Candida albicans RPS18, Small ribosomal subunit protein uS13

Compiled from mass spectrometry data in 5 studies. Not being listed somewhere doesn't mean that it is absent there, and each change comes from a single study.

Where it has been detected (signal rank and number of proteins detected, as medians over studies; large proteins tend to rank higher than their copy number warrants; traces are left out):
cultured cells [no. 27 of 3600 (3 studies, 26 to 27)]
bone marrow-derived macrophages (Mus musculus with Candida albicans) [no. 180 of 9300 (1 study)]

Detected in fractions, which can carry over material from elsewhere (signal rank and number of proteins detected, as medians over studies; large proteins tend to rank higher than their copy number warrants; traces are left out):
cultured cells, mitochondria [no. 530 of 2000 (1 study)]

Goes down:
Candida albicans SC5314 cells; Lee medium vs YNB minimal medium: 1.8-fold (n=4)
Candida albicans cells; gid5 deletion vs wild type: 1.5-fold (n=3)